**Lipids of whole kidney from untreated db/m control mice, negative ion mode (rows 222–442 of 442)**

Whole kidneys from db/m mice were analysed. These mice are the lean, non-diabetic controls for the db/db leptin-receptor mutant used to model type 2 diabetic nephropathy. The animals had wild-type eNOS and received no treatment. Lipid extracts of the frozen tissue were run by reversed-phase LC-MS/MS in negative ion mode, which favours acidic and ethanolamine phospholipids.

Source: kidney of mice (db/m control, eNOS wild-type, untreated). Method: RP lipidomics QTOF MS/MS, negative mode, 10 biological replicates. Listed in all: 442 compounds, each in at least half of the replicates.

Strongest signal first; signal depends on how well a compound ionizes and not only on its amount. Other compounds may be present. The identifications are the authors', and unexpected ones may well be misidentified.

* PC 29:0
* PE 35:1
* PE 35:3
* PE 38:8
* PE 39:3
* PG 33:1
* CL 74:6
* PC 20:0
* PE 37:6
* CL 78:4
* PS 32:0
* PC 35:1
* CL 80:7
* PE P-42:4
* PG 37:4
* PG 32:1
* PC 40:9
* PC 35:2
* PE 37:1
* PS 39:6
* PA 38:5
* CL 76:10
* PE 30:0
* CerP 34:2
* CL 68:3
* CerP 40:1
* PC 42:8
* LPE 20:1
* CL 76:8
* PC 40:3
* PC 42:9
* CL 76:1
* PG 44:9
* PE 40:3
* PE 33:2
* CL 76:4
* PG 42:8
* CL 82:5
* PE 43:4
* PC 40:4
* PE 40:1
* CerP 34:1
* LPE 20:3
* PA 38:6
* CL 82:6
* PC 40:1
* PG 44:10
* PC 33:2
* CL 74:10
* PC 33:1
* PE P-40:2
* CL 78:15
* PG 38:7
* CL 80:8
* PA 38:3
* PC 44:4
* CL 80:10
* PI 36:1
* CerP 41:1
* PG 37:5
* CL 80:16
* PC 40:0
* CL 76:6
* CL 70:6
* PA 34:0
* PC 37:2
* PE 34:4
* LPE 16:1
* CL 70:4
* CL 74:4
* CL 70:7
* PG 35:3
* PG 30:0
* PI 39:6
* LPE 20:0
* PG 42:7
* PC 37:3
* CL 68:1
* PC 22:1
* PG 40:9
* CL 70:3
* PC 40:2
* PE 32:2
* LPE 22:1
* PC 37:1
* LPE 19:0
* PE P-33:1
* PC 34:4
* PC 42:7
* LPE 22:2
* CL 78:12
* LPE 22:4
* PE 42:1
* CL 82:11
* CL 82:3
* CL 66:3
* CL 82:4
* PI 40:4
* CL 68:2
* PC 42:2
* CL 72:9
* PS 36:3
* PG 33:0
* PE 33:1
* PC 42:5
* PC 39:4
* PC 44:10
* PE 35:0
* PC 18:0
* PA 36:2
* PA 36:3
* CL 72:2
* PC 28:0
* CL 78:7
* PI 35:2
* PG 36:5
* PC 42:1
* PA 34:2
* PC 44:8
* PC 42:0
* PG 34:3
* PI 38:0
* PC 35:0
* LPE 20:2
* PA 40:2
* PC 19:0
* PE 35:5
* CL 82:7
* PE P-40:1
* PE 19:0
* PA 39:6
* PC 44:9
* CL 82:2
* PC 41:6
* PG 34:5
* LPE 23:1
* PA 38:2
* PC 42:3
* PA 37:1
* PA 42:10
* PC 32:3
* PS 40:8
* PA 28:4
* PA 36:1
* CL 78:11
* PC 22:5
* PS 40:2
* PC 42:4
* PC 44:5
* PE P-33:0
* CL 80:6
* CL 68:5
* CL 84:12
* PA 36:4
* PE 40:0
* LPE 17:1
* PC 31:4
* PC 30:2
* CL 72:1
* CL 82:12
* PE 39:1
* CerP 33:1
* LPC 16:0
* PC 39:0
* PG 31:0
* PC 34:5
* CL 78:10
* PC 39:3
* PE 33:0
* PS 32:1
* PE 38:0
* CL 70:2
* LPE 24:0
* LPE 24:6
* PC 46:6
* PA 44:4
* PE 44:2
* PA 44:2
* PA 44:12
* CL 68:4
* CL 80:3
* PE 42:0
* PC 44:6
* PC 40:10
* PE 46:10
* CL 80:5
* PC 41:2
* CL 84:10
* CL 78:3
* PA 32:0
* CerP 32:1
* PS 44:4
* PE 34:5
* PG 32:2
* PC 38:8
* PC 44:3
* PA 33:0
* PC 37:5
* PE 28:2
* LPE 18:3
* PC 44:1
* PE 35:6
* PA 35:2
* PA 37:4
* PE 44:1
* PA 37:2
* PS 42:10
* PA 34:1
* PG 34:4
* PE 30:1
* CL 84:5
* PC 38:0
* PE 39:2
* CerP 38:1
* PC 36:0
* CL 82:16
* PA 35:1
* PE 41:1
* PC 17:0
* PG 28:2
* PG 30:1